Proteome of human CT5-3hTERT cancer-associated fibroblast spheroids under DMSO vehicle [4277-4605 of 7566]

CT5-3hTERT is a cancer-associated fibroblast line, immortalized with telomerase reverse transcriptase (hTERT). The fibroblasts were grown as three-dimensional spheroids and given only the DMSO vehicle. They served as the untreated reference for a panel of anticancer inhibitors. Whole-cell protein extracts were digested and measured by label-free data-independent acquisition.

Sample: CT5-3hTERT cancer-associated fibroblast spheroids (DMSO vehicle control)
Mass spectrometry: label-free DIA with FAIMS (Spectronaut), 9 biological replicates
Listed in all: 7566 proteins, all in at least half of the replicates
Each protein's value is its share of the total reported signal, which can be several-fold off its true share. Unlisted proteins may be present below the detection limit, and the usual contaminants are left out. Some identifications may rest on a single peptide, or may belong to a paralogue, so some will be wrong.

COA1, Cytochrome c oxidase assembly factor 1 homolog — 12 ppm
WDR54, WD repeat-containing protein 54 — 12 ppm
GPR20, G-protein coupled receptor 20 — 12 ppm
SGTA, Small glutamine-rich tetratricopeptide repeat-containing protein alpha — 12 ppm
TRIM3, Tripartite motif-containing protein 3 — 12 ppm
BICC1, Protein bicaudal C homolog 1 — 12 ppm
TOP2A, DNA topoisomerase 2-alpha — 12 ppm
SLC25A46, Mitochondrial outer membrane protein SLC25A46 — 12 ppm
POP4, Ribonuclease P protein subunit p29 — 12 ppm
TSR3, 18S rRNA aminocarboxypropyltransferase — 12 ppm
ANGEL2, Protein angel homolog 2 — 12 ppm
PNO1, RNA-binding protein PNO1 — 12 ppm
LHFPL2, LHFPL tetraspan subfamily member 2 protein — 12 ppm
EPG5, Ectopic P granules protein 5 homolog — 12 ppm
FRYL, Protein furry homolog-like — 12 ppm
ARB2A, Cotranscriptional regulator ARB2A — 12 ppm
SNAP23, Synaptosomal-associated protein 23 — 12 ppm
ZMYND8, MYND-type zinc finger-containing chromatin reader ZMYND8 — 12 ppm
WDR47, WD repeat-containing protein 47 — 12 ppm
CCNT2, Cyclin-T2 — 12 ppm
HYCC1, Hyccin — 12 ppm
BAZ2A, Bromodomain adjacent to zinc finger domain protein 2A — 12 ppm
ADRM1, Proteasomal ubiquitin receptor ADRM1 — 12 ppm
ASB3, Ankyrin repeat and SOCS box protein 3 — 12 ppm
SPG7, Mitochondrial inner membrane m-AAA protease component paraplegin — 12 ppm
ANKZF1, tRNA endonuclease ANKZF1 — 12 ppm
CXCL1, Growth-regulated alpha protein — 12 ppm
LSM14B, Protein LSM14 homolog B — 12 ppm
LONRF2, LON peptidase N-terminal domain and RING finger protein 2 — 12 ppm
INTS7, Integrator complex subunit 7 — 12 ppm
FUT11, GDP-fucose protein O-fucosyltransferase 4 — 12 ppm
ELOVL1, Very long chain fatty acid elongase 1 — 12 ppm
DGKA, Diacylglycerol kinase alpha — 12 ppm
UQCC1, Ubiquinol-cytochrome c reductase complex assembly factor 1 — 12 ppm
FGF7, Fibroblast growth factor 7 — 12 ppm
ERBB2, Receptor tyrosine-protein kinase erbB-2 — 12 ppm
RWDD1, RWD domain-containing protein 1 — 11 ppm
REEP3, Receptor expression-enhancing protein 3 — 11 ppm
ZFAND3, AN1-type zinc finger protein 3 — 11 ppm
ENDOD1, Endonuclease domain-containing 1 protein — 11 ppm
PDE8A, High affinity cAMP-specific and IBMX-insensitive 3',5'-cyclic phosphodiesterase 8A — 11 ppm
ZMAT2, Zinc finger matrin-type protein 2 — 11 ppm
ABHD6, Monoacylglycerol lipase ABHD6 — 11 ppm
AFG2B, ATPase family gene 2 protein homolog B — 11 ppm
OSMR, Oncostatin-M-specific receptor subunit beta — 11 ppm
TMEM179B, Transmembrane protein 179B — 11 ppm
CHID1, Chitinase domain-containing protein 1 — 11 ppm
ELL, RNA polymerase II elongation factor ELL — 11 ppm
ZBTB4, Zinc finger and BTB domain-containing protein 4 — 11 ppm
THOC5, THO complex subunit 5 — 11 ppm
ATOX1, Copper transport protein ATOX1 — 11 ppm
NSUN4, 5-cytosine rRNA methyltransferase NSUN4 — 11 ppm
SRPK2, SRSF protein kinase 2 — 11 ppm
SYDE1, Rho GTPase-activating protein SYDE1 — 11 ppm
DLG5, Disks large homolog 5 — 11 ppm
LYRM2, LYR motif-containing protein 2 — 11 ppm
ST3GAL1, CMP-N-acetylneuraminate-beta-galactosamide-alpha-2,3-sialyltransferase 1 — 11 ppm
RNF31, E3 ubiquitin-protein ligase RNF31 — 11 ppm
KTI12, Protein KTI12 homolog — 11 ppm
PACS2, Phosphofurin acidic cluster sorting protein 2 — 11 ppm
UBE2Q1, Ubiquitin-conjugating enzyme E2 Q1 — 11 ppm
KIF13A, Kinesin-like protein KIF13A — 11 ppm
HDDC2, 5'-deoxynucleotidase HDDC2 — 11 ppm
NUP42, Nucleoporin NUP42 — 11 ppm
RETREG3, Reticulophagy regulator 3 — 11 ppm
NCAM2, Neural cell adhesion molecule 2 — 11 ppm
NEDD4, E3 ubiquitin-protein ligase NEDD4 — 11 ppm
SPOUT1, 28S rRNA (uridine-N(3))-methyltransferase — 11 ppm
FNBP4, Formin-binding protein 4 — 11 ppm
CDK7, Cyclin-dependent kinase 7 — 11 ppm
TBX2, T-box transcription factor TBX2 — 11 ppm
DDRGK1, DDRGK domain-containing protein 1 — 11 ppm
CERS5, Ceramide synthase 5 — 11 ppm
NT5C3B, 7-methylguanosine phosphate-specific 5'-nucleotidase — 11 ppm
DDX31, ATP-dependent DNA helicase DDX31 — 11 ppm
DENND4C, DENN domain-containing protein 4C — 11 ppm
MPHOSPH10, U3 small nucleolar ribonucleoprotein protein MPP10 — 11 ppm
FAM133B/FAM133A, Protein FAM133B — 11 ppm
HAX1, HCLS1-associated protein X-1 — 11 ppm
TPST1, Protein-tyrosine sulfotransferase 1 — 11 ppm
MAPK8, Mitogen-activated protein kinase 8 — 11 ppm
PLXNA3, Plexin-A3 — 11 ppm
RBM33, RNA-binding protein 33 — 11 ppm
DMAC2L, ATP synthase subunit s, mitochondrial — 11 ppm
TBC1D8B, TBC1 domain family member 8B — 11 ppm
PPFIA1, Liprin-alpha-1 — 11 ppm
CWC22, Pre-mRNA-splicing factor CWC22 homolog — 11 ppm
MGLL, Monoglyceride lipase — 11 ppm
MED14, Mediator of RNA polymerase II transcription subunit 14 — 11 ppm
SARS2, Serine--tRNA ligase, mitochondrial — 11 ppm
RPF1, Ribosome production factor 1 — 11 ppm
KDM1A, Lysine-specific histone demethylase 1A — 11 ppm
PHLDA2, Pleckstrin homology-like domain family A member 2 — 11 ppm
SFRP1, Secreted frizzled-related protein 1 — 11 ppm
SACS, Sacsin — 11 ppm
UBE4A, Ubiquitin conjugation factor E4 A — 11 ppm
SPNS1, Protein spinster homolog 1 — 11 ppm
GEM, GTP-binding protein GEM — 11 ppm
LAPTM4B, Lysosomal-associated transmembrane protein 4B — 11 ppm
RWDD4, RWD domain-containing protein 4 — 11 ppm
OXSM, 3-oxoacyl-[acyl-carrier-protein] synthase, mitochondrial — 11 ppm
CFAP20, Cilia- and flagella-associated protein 20 — 11 ppm
CPSF4, Cleavage and polyadenylation specificity factor subunit 4 — 11 ppm
PPP6R2, Serine/threonine-protein phosphatase 6 regulatory subunit 2 — 11 ppm
EPB41, Protein 4.1 — 11 ppm
TIMM13, Mitochondrial import inner membrane translocase subunit Tim13 — 11 ppm
IREB2, Iron-responsive element-binding protein 2 — 11 ppm
TOX4, TOX high mobility group box family member 4 — 11 ppm
MCEE, Methylmalonyl-CoA epimerase, mitochondrial — 11 ppm
NRBF2, Nuclear receptor-binding factor 2 — 11 ppm
BLTP3A, Bridge-like lipid transfer protein family member 3A — 11 ppm
MACROH2A2, Core histone macro-H2A.2 — 11 ppm
CHIC2, Cysteine-rich hydrophobic domain-containing protein 2 — 11 ppm
MFSD6, Major facilitator superfamily domain-containing protein 6 — 11 ppm
SRGAP1, SLIT-ROBO Rho GTPase-activating protein 1 — 11 ppm
SLC4A1AP, Kanadaptin — 11 ppm
AMOTL1, Angiomotin-like protein 1 — 11 ppm
TANC1, Protein TANC1 — 11 ppm
LPAR1, Lysophosphatidic acid receptor 1 — 11 ppm
LYSMD2, LysM and putative peptidoglycan-binding domain-containing protein 2 — 11 ppm
LLPH, Protein LLP homolog — 11 ppm
MIX23, Protein MIX23 — 11 ppm
PMM1, Phosphomannomutase 1 — 11 ppm
GPR89A/GPR89B, Golgi pH regulator A — 11 ppm
SSH1, Protein phosphatase Slingshot homolog 1 — 11 ppm
PAK1IP1, p21-activated protein kinase-interacting protein 1 — 11 ppm
DHODH, Dihydroorotate dehydrogenase (quinone), mitochondrial — 11 ppm
ITSN1, Intersectin-1 — 11 ppm
MME, Neprilysin — 11 ppm
BTN2A1, Butyrophilin subfamily 2 member A1 — 11 ppm
TSEN34, tRNA-splicing endonuclease subunit Sen34 — 11 ppm
LRCH4, Leucine-rich repeat and calponin homology domain-containing protein 4 — 11 ppm
KLHDC3, Kelch domain-containing protein 3 — 11 ppm
RAF1, RAF proto-oncogene serine/threonine-protein kinase — 11 ppm
MT-ND5, NADH-ubiquinone oxidoreductase chain 5 — 11 ppm
LRRC14, Leucine-rich repeat-containing protein 14 — 11 ppm
TMEM160, Transmembrane protein 160 — 11 ppm
SZRD1, SUZ RNA-binding domain-containing — 11 ppm
CDC42EP2, Cdc42 effector protein 2 — 11 ppm
BCR, Breakpoint cluster region protein — 11 ppm
ROBO2, Roundabout homolog 2 — 11 ppm
MPHOSPH6, M-phase phosphoprotein 6 — 11 ppm
RBM45, RNA-binding protein 45 — 11 ppm
FAM120B, Constitutive coactivator of peroxisome proliferator-activated receptor gamma — 11 ppm
IDS, Iduronate 2-sulfatase — 11 ppm
TANGO2, Transport and Golgi organization protein 2 homolog — 11 ppm
CETN2, Centrin-2 — 11 ppm
ARL15, ADP-ribosylation factor-like protein 15 — 11 ppm
ECSIT, Evolutionarily conserved signaling intermediate in Toll pathway, mitochondrial — 11 ppm
ZEB1, Zinc finger E-box-binding homeobox 1 — 11 ppm
PROS1, Vitamin K-dependent protein S — 11 ppm
BET1, BET1 homolog — 11 ppm
PPP6R3, Serine/threonine-protein phosphatase 6 regulatory subunit 3 — 11 ppm
C8orf33, UPF0488 protein C8orf33 — 11 ppm
SCFD2, Sec1 family domain-containing protein 2 — 11 ppm
RNF167, E3 ubiquitin-protein ligase RNF167 — 11 ppm
TMEM167B, Protein kish-B — 11 ppm
CCDC59, Thyroid transcription factor 1-associated protein 26 — 11 ppm
EIF1AY, Eukaryotic translation initiation factor 1A, Y-chromosomal — 11 ppm
RSF1, Remodeling and spacing factor 1 — 11 ppm
AKAP17A, A-kinase anchor protein 17A — 11 ppm
TRIM2, Tripartite motif-containing protein 2 — 11 ppm
MIEF1, Mitochondrial ribosome and complex I assembly factor AltMIEF1 — 11 ppm
IRAK4, Interleukin-1 receptor-associated kinase 4 — 11 ppm
POLR1B, DNA-directed RNA polymerase I subunit RPA2 — 11 ppm
VKORC1L1, Vitamin K epoxide reductase complex subunit 1-like protein 1 — 11 ppm
NISCH, Nischarin — 11 ppm
POLE3, DNA polymerase epsilon subunit 3 — 11 ppm
DOCK11, Dedicator of cytokinesis protein 11 — 11 ppm
RALGAPB, Ral GTPase-activating protein subunit beta — 11 ppm
KAT7, Histone acetyltransferase KAT7 — 11 ppm
C1orf52, UPF0690 protein C1orf52 — 11 ppm
USP48, Ubiquitin carboxyl-terminal hydrolase 48 — 11 ppm
ARID2, AT-rich interactive domain-containing protein 2 — 11 ppm
TRAPPC1, Trafficking protein particle complex subunit 1 — 11 ppm
NBEAL1, Neurobeachin-like protein 1 — 11 ppm
MRPL53, Large ribosomal subunit protein mL53 — 11 ppm
ZMYND11, Zinc finger MYND domain-containing protein 11 — 11 ppm
PDGFRA, Platelet-derived growth factor receptor alpha — 11 ppm
ATPAF1, ATP synthase mitochondrial F1 complex assembly factor 1 — 11 ppm
SHB, SH2 domain-containing adapter protein B — 11 ppm
LTV1, Protein LTV1 homolog — 11 ppm
LPCAT3, Lysophospholipid acyltransferase 5 — 11 ppm
EPS8L2, Epidermal growth factor receptor kinase substrate 8-like protein 2 — 11 ppm
TWSG1, Twisted gastrulation protein homolog 1 — 11 ppm
ZCCHC8, Zinc finger CCHC domain-containing protein 8 — 11 ppm
ARID4A, AT-rich interactive domain-containing protein 4A — 11 ppm
UCKL1, Uridine-cytidine kinase-like 1 — 11 ppm
POP5, Ribonuclease P/MRP protein subunit POP5 — 11 ppm
PEA15, Astrocytic phosphoprotein PEA-15 — 11 ppm
IRAG1, Inositol 1,4,5-triphosphate receptor associated 1 — 11 ppm
MIGA2, Mitoguardin 2 — 11 ppm
TTC39C, Tetratricopeptide repeat protein 39C — 11 ppm
MICALL1, MICAL-like protein 1 — 11 ppm
TM7SF2, Delta(14)-sterol reductase TM7SF2 — 11 ppm
TGFBRAP1, Transforming growth factor-beta receptor-associated protein 1 — 11 ppm
NUBPL, Iron-sulfur cluster transfer protein NUBPL — 10 ppm
ARPP19, cAMP-regulated phosphoprotein 19 — 10 ppm
PNMA2, Paraneoplastic antigen Ma2 — 10 ppm
DYM, Dymeclin — 10 ppm
ETFRF1, Electron transfer flavoprotein regulatory factor 1 — 10 ppm
ATRN, Attractin — 10 ppm
GCFC2, Intron Large complex component GCFC2 — 10 ppm
IFITM3, Interferon-induced transmembrane protein 3 — 10 ppm
DIMT1, Dimethyladenosine transferase — 10 ppm
NOM1, Nucleolar MIF4G domain-containing protein 1 — 10 ppm
FBXO38, F-box only protein 38 — 10 ppm
KCTD9, BTB/POZ domain-containing protein KCTD9 — 10 ppm
ATN1, Atrophin-1 — 10 ppm
MKRN2, E3 ubiquitin-protein ligase makorin-2 — 10 ppm
SYNJ1, Synaptojanin-1 — 10 ppm
SPAG7, Sperm-associated antigen 7 — 10 ppm
C3orf33, Protein C3orf33 — 10 ppm
RSRC2, Arginine/serine-rich coiled-coil protein 2 — 10 ppm
FKRP, Ribitol 5-phosphate transferase FKRP — 10 ppm
CCNK, Cyclin-K — 10 ppm
CHCHD1, Small ribosomal subunit protein mS37 — 10 ppm
IMPACT, Protein IMPACT — 10 ppm
WIPF1, WAS/WASL-interacting protein family member 1 — 10 ppm
ATG3, Ubiquitin-like-conjugating enzyme ATG3 — 10 ppm
EEF1A2, Elongation factor 1-alpha 2 — 10 ppm
RMC1, Regulator of MON1-CCZ1 complex — 10 ppm
GGPS1, Geranylgeranyl pyrophosphate synthase — 10 ppm
CRYZL1, Quinone oxidoreductase-like protein 1 — 10 ppm
RAB12, Ras-related protein Rab-12 — 10 ppm
ABCD4, Lysosomal cobalamin transporter ABCD4 — 10 ppm
DMAC2, Distal membrane-arm assembly complex protein 2 — 10 ppm
CA12, Carbonic anhydrase 12 — 10 ppm
GEMIN4, Gem-associated protein 4 — 10 ppm
FAM107B, Protein FAM107B — 10 ppm
TMEM131, Transmembrane protein 131 — 10 ppm
MID1, E3 ubiquitin-protein ligase Midline-1 — 10 ppm
DNAJB2, DnaJ homolog subfamily B member 2 — 10 ppm
PEX12, Peroxisome assembly protein 12 — 10 ppm
GTF2E2, Transcription initiation factor IIE subunit beta — 10 ppm
HELZ2, 3'-5' exoribonuclease HELZ2 — 10 ppm
NUMBL, Numb-like protein — 10 ppm
PDCL3, Phosducin-like protein 3 — 10 ppm
CDC123, Translation initiation factor eIF2 assembly protein — 10 ppm
GTF3C3, General transcription factor 3C polypeptide 3 — 10 ppm
SNRNP25, U11/U12 small nuclear ribonucleoprotein 25 kDa protein — 10 ppm
EPHX2, Bifunctional epoxide hydrolase 2 — 10 ppm
ENSEMBL:ENSBTAP00000007350, taurus) similar to Complement C4-A precursor — 10 ppm
COG2, Conserved oligomeric Golgi complex subunit 2 — 10 ppm
TMEM161A, Transmembrane protein 161A — 10 ppm
ARHGAP24, Rho GTPase-activating protein 24 — 10 ppm
ALG2, Alpha-1,3/1,6-mannosyltransferase ALG2 — 10 ppm
FOXF1, Forkhead box protein F1 — 10 ppm
APTX, Aprataxin — 10 ppm
VPS50, Syndetin — 10 ppm
SLC26A11, Sodium-independent sulfate anion transporter — 10 ppm
SFXN4, Sideroflexin-4 — 10 ppm
TMEM59, Transmembrane protein 59 — 10 ppm
TUBGCP6, Gamma-tubulin complex component 6 — 10 ppm
UST, Uronyl 2-sulfotransferase — 10 ppm
BPTF, Nucleosome-remodeling factor subunit BPTF — 10 ppm
AK5, Adenylate kinase isoenzyme 5 — 10 ppm
POLD1, DNA polymerase delta catalytic subunit — 10 ppm
SIL1, Nucleotide exchange factor SIL1 — 10 ppm
RAPGEF6, Rap guanine nucleotide exchange factor 6 — 10 ppm
TRNAU1AP, tRNA selenocysteine 1-associated protein 1 — 10 ppm
EGLN1, Egl nine homolog 1 — 10 ppm
HSCB, Iron-sulfur cluster co-chaperone protein HscB — 10 ppm
CMSS1, Protein CMSS1 — 10 ppm
TMEM41B, Transmembrane protein 41B — 10 ppm
METTL14, N(6)-adenosine-methyltransferase non-catalytic subunit METTL14 — 10 ppm
GTPBP10, GTP-binding protein 10 — 10 ppm
POLR3B, DNA-directed RNA polymerase III subunit RPC2 — 10 ppm
GHDC, GH3 domain-containing protein — 10 ppm
PDGFD, Platelet-derived growth factor D — 10 ppm
GPR180, Integral membrane protein GPR180 — 10 ppm
ADA, Adenosine deaminase — 10 ppm
BOD1L1, Biorientation of chromosomes in cell division protein 1-like 1 — 10 ppm
VRK1, Serine/threonine-protein kinase VRK1 — 10 ppm
CARNMT1, Carnosine N-methyltransferase — 10 ppm
DAXX, Death domain-associated protein 6 — 10 ppm
TMLHE, Trimethyllysine dioxygenase, mitochondrial — 10 ppm
TMBIM1, Protein lifeguard 3 — 10 ppm
MAGI2, Membrane-associated guanylate kinase, WW and PDZ domain-containing protein 2 — 10 ppm
SULT1A1, Sulfotransferase 1A1 — 10 ppm
KEAP1, Kelch-like ECH-associated protein 1 — 10 ppm
RHOB, Rho-related GTP-binding protein RhoB — 10 ppm
SDE2, Splicing regulator SDE2 — 10 ppm
DIPK2A, Divergent protein kinase domain 2A — 10 ppm
TP53I11, Tumor protein p53-inducible protein 11 — 10 ppm
USP16, Ubiquitin carboxyl-terminal hydrolase 16 — 10 ppm
FRRS1, Ferric-chelate reductase 1 — 10 ppm
C2CD5, C2 domain-containing protein 5 — 10 ppm
TRIM22, E3 ubiquitin-protein ligase TRIM22 — 10 ppm
COIL, Coilin — 10 ppm
DR1, Protein Dr1 — 10 ppm
NCK2, Cytoplasmic protein NCK2 — 10 ppm
BLOC1S3, Biogenesis of lysosome-related organelles complex 1 subunit 3 — 10 ppm
CIAO3, Cytosolic iron-sulfur assembly component 3 — 9.9 ppm
SLC25A19, Mitochondrial thiamine pyrophosphate carrier — 9.9 ppm
RBX1, E3 ubiquitin-protein ligase RBX1 — 9.9 ppm
TRMT6, tRNA (adenine(58)-N(1))-methyltransferase non-catalytic subunit TRM6 — 9.9 ppm
UBE2B, Ubiquitin-conjugating enzyme E2 B — 9.9 ppm
CLASP2, CLIP-associating protein 2 — 9.9 ppm
SERINC1, Serine incorporator 1 — 9.9 ppm
MTMR12, Myotubularin-related protein 12 — 9.9 ppm
FAM20B, Glycosaminoglycan xylosylkinase — 9.9 ppm
NOSIP, Nitric oxide synthase-interacting protein — 9.9 ppm
TRA2A, Transformer-2 protein homolog alpha — 9.9 ppm
COPZ2, Coatomer subunit zeta-2 — 9.9 ppm
CTU2, Cytoplasmic tRNA 2-thiolation protein 2 — 9.9 ppm
SPIN1, Spindlin-1 — 9.9 ppm
SYNE2, Nesprin-2 — 9.9 ppm
PPP4C, Serine/threonine-protein phosphatase 4 catalytic subunit — 9.9 ppm
TAB1, TGF-beta-activated kinase 1 and MAP3K7-binding protein 1 — 9.9 ppm
CHST12, Carbohydrate sulfotransferase 12 — 9.9 ppm
THNSL1, Threonine synthase-like 1 — 9.9 ppm
HPS5, BLOC-2 complex member HPS5 — 9.8 ppm
SPRYD7, SPRY domain-containing protein 7 — 9.8 ppm
KIF16B, Kinesin-like protein KIF16B — 9.8 ppm
IRAK2, Interleukin-1 receptor-associated kinase-like 2 — 9.8 ppm
MAPK10, Mitogen-activated protein kinase 10 — 9.8 ppm
POLG, DNA polymerase subunit gamma-1 — 9.8 ppm
ADAM17, Disintegrin and metalloproteinase domain-containing protein 17 — 9.8 ppm
LRRC41, Leucine-rich repeat-containing protein 41 — 9.8 ppm
SMG1, Serine/threonine-protein kinase SMG1 — 9.8 ppm
GPALPP1, GPALPP motifs-containing protein 1 — 9.7 ppm
CNOT6L, CCR4-NOT transcription complex subunit 6-like — 9.7 ppm
UPF3B, Regulator of nonsense transcripts 3B — 9.7 ppm
WASHC2C, WASH complex subunit 2C — 9.7 ppm
PHRF1, PHD and RING finger domain-containing protein 1 — 9.7 ppm
DNAJC1, DnaJ homolog subfamily C member 1 — 9.7 ppm
C2CD2, C2 domain-containing protein 2 — 9.7 ppm
MAB21L2, Protein mab-21-like 2 — 9.7 ppm